Neurospora crassa Uncharacterized protein (NCU04843) [V5IKW1]

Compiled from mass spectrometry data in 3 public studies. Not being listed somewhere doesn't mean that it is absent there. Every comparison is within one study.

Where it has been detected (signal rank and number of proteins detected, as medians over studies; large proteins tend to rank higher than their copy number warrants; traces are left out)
cultured cells [#1500 of 3200 (2 studies, 1200 to 1900)]
mycelium [#1900 of 3600 (1 study)]
conidia [#2300 of 3600 (1 study)]